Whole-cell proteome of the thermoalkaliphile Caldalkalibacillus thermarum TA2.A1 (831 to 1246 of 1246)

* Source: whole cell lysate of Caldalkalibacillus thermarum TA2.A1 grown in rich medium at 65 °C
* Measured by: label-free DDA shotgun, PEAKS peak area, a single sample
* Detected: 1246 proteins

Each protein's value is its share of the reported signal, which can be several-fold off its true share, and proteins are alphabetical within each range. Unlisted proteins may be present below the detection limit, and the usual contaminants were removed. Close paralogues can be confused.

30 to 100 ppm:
* QZT32678.1 – methylmalonyl-CoA epimerase
* QZT32682.1 – sulfurtransferase
* QZT32716.1 – 3-dehydroquinate synthase
* QZT32738.1 – CCA tRNA nucleotidyltransferase
* QZT32777.1 – dihydroorotase
* QZT32957.1 – RecX family transcriptional regulator
* QZT32990.1 – 1-deoxy-D-xylulose-5-phosphate reductoisomerase
* QZT33063.1 – hypothetical protein HUR95_12145
* QZT33089.1 – MurR/RpiR family transcriptional regulator
* QZT33090.1 – aspartate aminotransferase family protein
* QZT33099.1 – peptidoglycan editing factor PgeF
* QZT33111.1 – UDP-N-acetylmuramate dehydrogenase
* QZT33114.1 – UDP-N-acetylmuramoyl-L-alanine--D-glutamate ligase
* QZT33134.1 – nucleotidyltransferase
* QZT33278.1 – hypothetical protein HUR95_13430
* QZT33295.1 – ROK family glucokinase
* QZT33372.1 – rRNA maturation RNase YbeY
* QZT33475.1 – D-tyrosyl-tRNA(Tyr) deacylase
* QZT33476.1 – bifunctional (p)ppGpp synthetase/guanosine-3' 5'-bis(diphosphate) 3'-pyrophosphohydrolase
* QZT33480.1 – protein translocase subunit SecF
* QZT33504.1 – Rne/Rng family ribonuclease
* QZT33537.1 – ribosome biogenesis GTP-binding protein YihA/YsxC
* QZT33649.1 – hypothetical protein HUR95_15690
* QZT33731.1 – NAD(P)/FAD-dependent oxidoreductase
* QZT33761.1 – U32 family peptidase
* QZT33798.1 – bifunctional adenosylcobinamide kinase/adenosylcobinamide-phosphate guanylyltransferase
* QZT33821.1 – biotin synthase BioB
* QZT34113.1 – aspartate aminotransferase family protein
* QZT34186.1 – peptide chain release factor N(5)-glutamine methyltransferase
* QZT34222.1 – N-acetylglucosamine-specific PTS transporter subunit IIBC
* QZT34260.1 – replicative DNA helicase
* QZT34276.1 – class II aldolase/adducin family protein
* QZT34304.1 – magnesium transporter
* QZT34332.1 – stage 0 sporulation family protein
* QZT34373.1 – aminodeoxychorismate lyase
* QZT34392.1 – DNA integrity scanning diadenylate cyclase DisA
* QZT34617.1 – phosphoribosylformylglycinamidine cyclo-ligase
* QZT34652.1 – Asp-tRNA(Asn)/Glu-tRNA(Gln) amidotransferase subunit GatC
* QZT34658.1 – basic amino acid ABC transporter substrate-binding protein
* QZT34683.1 – lactate utilization protein C
* QZT34784.1 – Na/Pi cotransporter family protein
* QZT34860.1 – ABC transporter permease
* QZT34861.1 – ABC transporter permease
* QZT34956.1 – cytosolic protein
* QZT35002.1 – phosphoenolpyruvate carboxykinase (ATP)
* QZT35070.1 – hypothetical protein HUR95_07560
* QZT35082.1 – metal ABC transporter substrate-binding protein
* QZT35085.1 – transcriptional repressor
* QZT35124.1 – hypothetical protein HUR95_07875
* QZT35247.1 – thymidine kinase
* QZT35384.1 – transcriptional regulator ArgR
* QZT35453.1 – YlaN family protein
* QZT35485.1 – glutamate racemase
* QZT35528.1 – hypothetical protein HUR95_17075

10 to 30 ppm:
* QZT32458.1 – flavodoxin
* QZT32463.1 – (2Fe-2S)-binding protein
* QZT32500.1 – DUF1446 domain-containing protein
* QZT32518.1 – class I SAM-dependent methyltransferase
* QZT32523.1 – RsmB/NOP family class I SAM-dependent RNA methyltransferase
* QZT32534.1 – PepSY domain-containing protein
* QZT32536.1 – DUF84 family protein
* QZT32589.1 – DUF1444 domain-containing protein
* QZT32621.1 – flagellar brake domain-containing protein
* QZT32624.1 – 1-acyl-sn-glycerol-3-phosphate acyltransferase
* QZT32633.1 – NAD(P)H-dependent glycerol-3-phosphate dehydrogenase
* QZT32657.1 – exodeoxyribonuclease VII small subunit
* QZT32669.1 – sigma 54-interacting transcriptional regulator
* QZT32726.1 – hypothetical protein HUR95_10045
* QZT32733.1 – zinc metallopeptidase
* QZT32742.1 – aspartate 1-decarboxylase
* QZT32753.1 – endonuclease III
* QZT32804.1 – ribulose-phosphate 3-epimerase
* QZT32856.1 – o-succinylbenzoate--CoA ligase
* QZT32864.1 – fructosamine kinase family protein
* QZT32895.1 – thiol reductant ABC exporter subunit CydC
* QZT32924.1 – MerR family transcriptional regulator
* QZT32939.1 – DNA mismatch repair protein MutS
* QZT32951.1 – L-threonine 3-dehydrogenase
* QZT32958.1 – competence/damage-inducible protein A
* QZT32964.1 – insulinase family protein
* QZT32965.1 – insulinase family protein
* QZT32978.1 – bifunctional riboflavin kinase/FAD synthetase
* QZT32980.1 – bifunctional oligoribonuclease/PAP phosphatase NrnA
* QZT32983.1 – YlxQ family RNA-binding protein
* QZT32992.1 – isoprenyl transferase
* QZT33011.1 – response regulator
* QZT33092.1 – TRAP transporter permease
* QZT33133.1 – DUF177 domain-containing protein
* QZT33160.1 – anti-sigma F factor
* QZT33161.1 – anti-sigma F factor antagonist
* QZT33186.1 – aminotransferase class I/II-fold pyridoxal phosphate-dependent enzyme
* QZT33265.1 – DUF309 domain-containing protein
* QZT33289.1 – metallophosphoesterase
* QZT33312.1 – 5-formyltetrahydrofolate cyclo-ligase
* QZT33333.1 – TrkA family potassium uptake protein
* QZT33353.1 – glucose-6-phosphate dehydrogenase
* QZT33374.1 – PhoH family protein
* QZT33396.1 – 16S rRNA (uracil(1498)-N(3))-methyltransferase
* QZT33406.1 – 30S ribosomal protein S20
* QZT33418.1 – shikimate dehydrogenase
* QZT33430.1 – efflux RND transporter periplasmic adaptor subunit
* QZT33441.1 – MerR family transcriptional regulator
* QZT33458.1 – O-methyltransferase
* QZT33459.1 – endolytic transglycosylase MltG
* QZT33461.1 – Holliday junction resolvase RuvX
* QZT33488.1 – tRNA preQ1(34) S-adenosylmethionine ribosyltransferase-isomerase QueA
* QZT33489.1 – Holliday junction branch migration DNA helicase RuvB
* QZT33493.1 – YebC/PmpR family DNA-binding transcriptional regulator
* QZT33497.1 – ACT domain-containing protein
* QZT33511.1 – rod shape-determining protein MreC
* QZT33541.1 – ATP-dependent Clp endopeptidase proteolytic subunit ClpP
* QZT33553.1 – quinone oxidoreductase
* QZT33608.1 – YIP1 family protein
* QZT33657.1 – DUF4365 domain-containing protein
* QZT33698.1 – hypothetical protein HUR95_15975
* QZT33704.1 – replication-relaxation family protein
* QZT33734.1 – cysteine synthase A
* QZT33750.1 – bifunctional metallophosphatase/5'-nucleotidase
* QZT33766.1 – tryptophan synthase subunit beta
* QZT33770.1 – IS200/IS605 family element transposase accessory protein TnpB
* QZT33803.1 – adenosylcobinamide amidohydrolase
* QZT33809.1 – plasmid pRiA4b ORF-3 family protein
* QZT33872.1 – flavin reductase family protein
* QZT33890.1 – phospho-sugar mutase
* QZT33898.1 – ATP phosphoribosyltransferase regulatory subunit
* QZT33900.1 – prolipoprotein diacylglyceryl transferase
* QZT33921.1 – adenylyl-sulfate kinase
* QZT33938.1 – chemotaxis protein CheW
* QZT33945.1 – hypothetical protein HUR95_00440
* QZT33963.1 – flagellar assembly protein FliW
* QZT34021.1 – recombinase family protein
* QZT34039.1 – WecB/TagA/CpsF family glycosyltransferase
* QZT34051.1 – iron-containing alcohol dehydrogenase family protein
* QZT34052.1 – ABC transporter ATP-binding protein
* QZT34072.1 – Lrp/AsnC family transcriptional regulator
* QZT34085.1 – IS200/IS605 family element transposase accessory protein TnpB
* QZT34087.1 – 2-oxo acid dehydrogenase subunit E2
* QZT34092.1 – ABC transporter ATP-binding protein
* QZT34129.1 – alanine:cation symporter family protein
* QZT34137.1 – ABC transporter substrate-binding protein
* QZT34150.1 – type II toxin-antitoxin system PemK/MazF family toxin
* QZT34156.1 – NADH-quinone oxidoreductase subunit L
* QZT34160.1 – NADH-quinone oxidoreductase subunit NuoH
* QZT34216.1 – HD domain-containing protein
* QZT34220.1 – IS200/IS605 family element transposase accessory protein TnpB
* QZT34221.1 – haloacid dehalogenase-like hydrolase
* QZT34226.1 – N-acetylglucosamine-6-phosphate deacetylase
* QZT34269.1 – CoA-disulfide reductase
* QZT34270.1 – EutN/CcmL family microcompartment protein
* QZT34273.1 – BMC domain-containing protein
* QZT34298.1 – chromosomal replication initiator protein DnaA
* QZT34303.1 – LysR family transcriptional regulator
* QZT34322.1 – DNA polymerase III subunit gamma/tau
* QZT34341.1 – Veg family protein
* QZT34343.1 – 4-(cytidine 5'-diphospho)-2-C-methyl-D-erythritol kinase
* QZT34345.1 – septation regulator SpoVG
* QZT34357.1 – RNA-binding S4 domain-containing protein
* QZT34385.1 – quinolinate synthase NadA
* QZT34387.1 – CtsR family transcriptional regulator
* QZT34473.1 – enoyl-CoA hydratase/isomerase family protein
* QZT34518.1 – DEAD/DEAH box helicase
* QZT34543.1 – kinase-associated lipoprotein B
* QZT34555.1 – anti-sigma B factor RsbW
* QZT34576.1 – iron-sulfur cluster biosynthesis family protein
* QZT34582.1 – tRNA (adenosine(37)-N6)-threonylcarbamoyltransferase complex transferase subunit TsaD
* QZT34607.1 – RNA methyltransferase
* QZT34614.1 – phosphoribosylformylglycinamidine synthase subunit PurS
* QZT34636.1 – hypothetical protein HUR95_04650
* QZT34651.1 – CamS family sex pheromone protein
* QZT34655.1 – diacylglycerol kinase
* QZT34665.1 – trehalose operon repressor
* QZT34684.1 – iron-sulfur cluster-binding protein
* QZT34690.1 – A/G-specific adenine glycosylase
* QZT34696.1 – peroxide-responsive transcriptional repressor PerR
* QZT34701.1 – alpha-glucosidase
* QZT34767.1 – tRNA (uridine(34)/cytosine(34)/5-carboxymethylaminomethyluridine(34)-2'-O)-methyltransferase TrmL
* QZT34788.1 – DUF3870 domain-containing protein
* QZT34802.1 – peptide-methionine (S)-S-oxide reductase MsrA
* QZT34853.1 – glycerol kinase GlpK
* QZT34895.1 – formate--tetrahydrofolate ligase
* QZT34916.1 – ATP-binding cassette domain-containing protein
* QZT34933.1 – SCP2 sterol-binding domain-containing protein
* QZT34949.1 – response regulator transcription factor
* QZT34961.1 – primosomal protein DnaI
* QZT35006.1 – YjiH family protein
* QZT35027.1 – heavy metal translocating P-type ATPase
* QZT35053.1 – MBL fold metallo-hydrolase
* QZT35055.1 – DUF948 domain-containing protein
* QZT35066.1 – hypothetical protein HUR95_07540
* QZT35091.1 – cysteine desulfurase
* QZT35096.1 – NAD kinase
* QZT35104.1 – EcsC family protein
* QZT35125.1 – PHP domain-containing protein
* QZT35145.1 – multicopper oxidase family protein
* QZT35161.1 – hypothetical protein HUR95_08115
* QZT35182.1 – hypothetical protein HUR95_08235
* QZT35185.1 – CRISPR-associated endoribonuclease Cas6
* QZT35209.1 – 4a-hydroxytetrahydrobiopterin dehydratase
* QZT35214.1 – copper resistance protein CopC
* QZT35285.1 – diadenylate cyclase CdaA
* QZT35286.1 – hypothetical protein HUR95_03755
* QZT35287.1 – CopG family ribbon-helix-helix protein
* QZT35344.1 – ABC transporter permease
* QZT35352.1 – MoxR family ATPase
* QZT35354.1 – UDP-N-acetylmuramate--L-alanine ligase
* QZT35374.1 – amylo-alpha-1 6-glucosidase
* QZT35377.1 – CoA pyrophosphatase
* QZT35414.1 – cytochrome ubiquinol oxidase subunit I
* QZT35436.1 – HAMP domain-containing protein
* QZT35440.1 – NUDIX hydrolase
* QZT35473.1 – dCMP deaminase family protein
* QZT35474.1 – bis(5'-nucleosyl)-tetraphosphatase (symmetrical) YqeK
* QZT35494.1 – ATP-binding cassette domain-containing protein
* QZT35500.1 – Fic family protein

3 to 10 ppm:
* QZT32524.1 – rRNA pseudouridine synthase
* QZT32549.1 – cadmium-translocating P-type ATPase
* QZT32564.1 – molybdenum cofactor guanylyltransferase
* QZT32631.1 – ribosome biogenesis GTPase Der
* QZT32654.1 – O-sialoglycoprotein endopeptidase
* QZT32656.1 – exodeoxyribonuclease VII large subunit
* QZT32692.1 – shikimate kinase
* QZT32704.1 – hypothetical protein HUR95_09930
* QZT32725.1 – tetratricopeptide repeat protein
* QZT32760.1 – methyltransferase domain-containing protein
* QZT32803.1 – ribosome small subunit-dependent GTPase A
* QZT32823.1 – KH domain-containing protein
* QZT32827.1 – signal peptidase I
* QZT32857.1 – hypothetical protein HUR95_10795
* QZT32894.1 – thiol reductant ABC exporter subunit CydD
* QZT32902.1 – hypothetical protein HUR95_11180
* QZT32926.1 – YrzA family protein
* QZT32961.1 – DUF3388 domain-containing protein
* QZT32974.1 – insulinase family protein
* QZT32986.1 – ribosome maturation factor RimP
* QZT33003.1 – chemotaxis protein CheA
* QZT33030.1 – type I DNA topoisomerase
* QZT33079.1 – IS1380 family transposase
* QZT33112.1 – undecaprenyldiphospho-muramoylpentapeptide beta-N-acetylglucosaminyltransferase
* QZT33120.1 – 16S rRNA (cytosine(1402)-N(4))-methyltransferase RsmH
* QZT33124.1 – 2-dehydropantoate 2-reductase
* QZT33145.1 – rRNA pseudouridine synthase
* QZT33174.1 – SAM-dependent methyltransferase
* QZT33188.1 – DUF3055 domain-containing protein
* QZT33193.1 – electron transfer flavoprotein subunit alpha/FixB family protein
* QZT33206.1 – DUF2249 domain-containing protein
* QZT33224.1 – IS1380 family transposase
* QZT33297.1 – helix-turn-helix domain-containing protein
* QZT33322.1 – ThiF family adenylyltransferase
* QZT33348.1 – acetate--CoA ligase
* QZT33373.1 – HDIG domain-containing protein
* QZT33385.1 – formate dehydrogenase accessory sulfurtransferase FdhD
* QZT33394.1 – NUDIX hydrolase
* QZT33416.1 – nicotinate-nucleotide adenylyltransferase
* QZT33419.1 – ribosome biogenesis GTPase YqeH
* QZT33513.1 – Maf family protein
* QZT33518.1 – prepilin-type N-terminal cleavage/methylation domain-containing protein
* QZT33546.1 – MarR family transcriptional regulator
* QZT33571.1 – electron transfer flavoprotein subunit alpha/FixB family protein
* QZT33624.1 – long-chain fatty acid--CoA ligase
* QZT33629.1 – divergent PAP2 family protein
* QZT33666.1 – type II toxin-antitoxin system HicA family toxin
* QZT33695.1 – thymidine kinase
* QZT33728.1 – hypothetical protein HUR95_16140
* QZT33732.1 – penicillin-binding transpeptidase domain-containing protein
* QZT33738.1 – DUF86 domain-containing protein
* QZT33767.1 – divalent metal cation transporter
* QZT33775.1 – 5-deoxy-glucuronate isomerase
* QZT33782.1 – LacI family transcriptional regulator
* QZT33802.1 – adenosylcobinamide-phosphate synthase CbiB
* QZT33865.1 – preprotein translocase subunit SecG
* QZT33875.1 – transposase
* QZT33877.1 – DUF2332 domain-containing protein
* QZT33891.1 – ATP-dependent Clp endopeptidase proteolytic subunit ClpP
* QZT33914.1 – hypothetical protein HUR95_00235
* QZT33923.1 – phosphoadenylyl-sulfate reductase
* QZT34001.1 – hypothetical protein HUR95_00745
* QZT34048.1 – glycosyltransferase family 2 protein
* QZT34061.1 – hypothetical protein HUR95_01070
* QZT34081.1 – MMPL family transporter
* QZT34123.1 – glucose 1-dehydrogenase
* QZT34155.1 – NADH-quinone oxidoreductase subunit M
* QZT34164.1 – NADH-quinone oxidoreductase subunit A
* QZT34195.1 – response regulator
* QZT34206.1 – hypothetical protein HUR95_01950
* QZT34233.1 – type I restriction endonuclease subunit R
* QZT34262.1 – DHH family phosphoesterase
* QZT34267.1 – CoA-transferase
* QZT34268.1 – CoA transferase subunit A
* QZT34275.1 – aldehyde dehydrogenase EutE
* QZT34280.1 – S-methyl-5-thioribose kinase
* QZT34286.1 – ParB/RepB/Spo0J family partition protein
* QZT34305.1 – molybdate ABC transporter substrate-binding protein
* QZT34320.1 – tRNA adenosine(34) deaminase TadA
* QZT34324.1 – recombination mediator RecR
* QZT34331.1 – DNA polymerase III subunit delta'
* QZT34339.1 – 16S rRNA (adenine(1518)-N(6)/adenine(1519)-N(6))-dimethyltransferase RsmA
* QZT34452.1 – tRNA pseudouridine(38-40) synthase TruA
* QZT34470.1 – aldehyde dehydrogenase family protein
* QZT34487.1 – 1 2-phenylacetyl-CoA epoxidase subunit A
* QZT34489.1 – phenylacetate-CoA oxygenase subunit PaaC
* QZT34492.1 – hypothetical protein HUR95_03680
* QZT34560.1 – DUF3006 domain-containing protein
* QZT34564.1 – IS1380 family transposase
* QZT34578.1 – thiamine-phosphate kinase
* QZT34635.1 – DUF3048 domain-containing protein
* QZT34648.1 – sodium-dependent transporter
* QZT34718.1 – ATP-binding cassette domain-containing protein
* QZT34724.1 – carbamoyl-phosphate synthase (glutamine-hydrolyzing) large subunit
* QZT34825.1 – ATP-binding cassette domain-containing protein
* QZT34826.1 – aspartate kinase
* QZT34883.1 – MoaD/ThiS family protein
* QZT34886.1 – heavy metal translocating P-type ATPase
* QZT34921.1 – GbsR/MarR family transcriptional regulator
* QZT34922.1 – glycine betaine/L-proline ABC transporter ATP-binding protein
* QZT34925.1 – sensor domain-containing diguanylate cyclase
* QZT34951.1 – DNA polymerase I
* QZT34982.1 – extracellular solute-binding protein
* QZT34990.1 – phosphonate ABC transporter ATP-binding protein
* QZT35004.1 – tetraprenyl-beta-curcumene synthase family protein
* QZT35009.1 – VWA domain-containing protein
* QZT35041.1 – IS1380 family transposase
* QZT35048.1 – multicopper oxidase family protein
* QZT35065.1 – DUF1446 domain-containing protein
* QZT35088.1 – class I SAM-dependent methyltransferase
* QZT35108.1 – MBL fold metallo-hydrolase
* QZT35117.1 – NAD kinase
* QZT35171.1 – WYL domain-containing protein
* QZT35172.1 – metal-sensitive transcriptional regulator
* QZT35176.1 – glutathione peroxidase
* QZT35249.1 – DNA-directed RNA polymerase subunit delta
* QZT35270.1 – tRNA dihydrouridine synthase DusB
* QZT35288.1 – RNA-binding transcriptional accessory protein
* QZT35392.1 – bacillithiol biosynthesis deacetylase BshB1
* QZT35400.1 – L-serine ammonia-lyase iron-sulfur-dependent subunit alpha
* QZT35409.1 – PRD domain-containing protein
* QZT35507.1 – YutD family protein
* QZT35514.1 – LamB/YcsF family protein

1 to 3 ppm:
* QZT32501.1 – DUF4387 domain-containing protein
* QZT32521.1 – dicarboxylate/amino acid:cation symporter
* QZT32526.1 – Cof-type HAD-IIB family hydrolase
* QZT32691.1 – threonine ammonia-lyase
* QZT32697.1 – lipoate--protein ligase family protein
* QZT32714.1 – protein-glutamate O-methyltransferase CheR
* QZT32808.1 – L-serine ammonia-lyase iron-sulfur-dependent subunit beta
* QZT32887.1 – nitronate monooxygenase
* QZT32925.1
* QZT32931.1 – UPF0182 family protein
* QZT32979.1 – tRNA pseudouridine(55) synthase TruB
* QZT32987.1 – PolC-type DNA polymerase III
* QZT33096.1 – RNA-binding protein
* QZT33097.1 – YggT family protein
* QZT33137.1 – pantetheine-phosphate adenylyltransferase
* QZT33139.1 – DUF2129 domain-containing protein
* QZT33190.1 – molybdenum cofactor guanylyltransferase
* QZT33363.1 – DNA primase
* QZT33431.1 – efflux RND transporter permease subunit
* QZT33467.1 – ATP-dependent RecD-like DNA helicase
* QZT33509.1 – septum site-determining protein MinC
* QZT33600.1 – excinuclease ABC subunit UvrC
* QZT33683.1 – endoribonuclease MazF
* QZT33781.1 – glycoside hydrolase family 105 protein
* QZT33826.1 – heme ABC transporter ATP-binding protein
* QZT34028.1 – sensor histidine kinase
* QZT34066.1 – DUF2922 domain-containing protein
* QZT34086.1 – FAD-binding protein
* QZT34122.1 – aldehyde dehydrogenase family protein
* QZT34198.1 – TetR/AcrR family transcriptional regulator
* QZT34224.1 – GntR family transcriptional regulator
* QZT34253.1 – hypothetical protein HUR95_02235
* QZT34281.1 – IS110 family transposase
* QZT34391.1 – DNA repair protein RadA
* QZT34450.1 – energy-coupling factor transporter ATPase
* QZT34451.1 – energy-coupling factor transporter ATPase
* QZT34480.1 – 2-oxo acid dehydrogenase subunit E2
* QZT34505.1 – IS1634 family transposase
* QZT34533.1 – energy-coupling factor ABC transporter ATP-binding protein
* QZT34581.1 – ribosomal protein S18-alanine N-acetyltransferase
* QZT34606.1 – uracil-DNA glycosylase
* QZT34663.1 – IS1634 family transposase
* QZT34737.1 – IS1634 family transposase
* QZT34848.1 – glycerophosphodiester phosphodiesterase
* QZT34899.1 – IclR family transcriptional regulator
* QZT34917.1 – ABC transporter permease subunit
* QZT34960.1 – DnaD domain protein
* QZT35078.1 – hypothetical protein HUR95_07600
* QZT35155.1 – zinc metallopeptidase
* QZT35205.1 – DUF262 domain-containing protein
* QZT35207.1 – IS1634 family transposase
* QZT35294.1 – amino acid ABC transporter permease
* QZT35361.1 – response regulator transcription factor
* QZT35398.1 – Stp1/IreP family PP2C-type Ser/Thr phosphatase
* QZT35403.1 – 2-succinyl-5-enolpyruvyl-6-hydroxy-3-cyclohexene-1-carboxylic-acid synthase
* QZT35447.1 – response regulator transcription factor

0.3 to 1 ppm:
* QZT32680.1 – M20/M25/M40 family metallo-hydrolase
* QZT32711.1 – demethylmenaquinone methyltransferase
* QZT32739.1 – biotin--[acetyl-CoA-carboxylase] ligase
* QZT32802.1 – Stk1 family PASTA domain-containing Ser/Thr kinase
* QZT32891.1 – YdiU family protein
* QZT33034.1 – DNA/RNA nuclease SfsA
* QZT33194.1 – electron transfer flavoprotein subunit beta/FixA family protein
* QZT33208.1 – pyruvate synthase
* QZT33261.1 – ABC transporter ATP-binding protein
* QZT33280.1 – hypothetical protein HUR95_13440
* QZT33283.1 – radical SAM/CxCxxxxC motif protein YfkAB
* QZT33408.1 – zf-HC2 domain-containing protein
* QZT33500.1 – Spo0B domain-containing protein
* QZT33517.1 – pilus assembly protein PilM
* QZT33819.1 – 8-amino-7-oxononanoate synthase
* QZT34376.1 – 2-amino-4-hydroxy-6-hydroxymethyldihydropteridine diphosphokinase
* QZT34879.1 – NAD(P)/FAD-dependent oxidoreductase
* QZT35016.1 – MBL fold metallo-hydrolase
* QZT35061.1 – transglycosylase domain-containing protein
* QZT35417.1 – methionine gamma-lyase family protein
* QZT35439.1 – alanine dehydrogenase
* QZT35520.1 – sigma-54-dependent Fis family transcriptional regulator

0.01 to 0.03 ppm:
* QZT33992.1 – capsid protein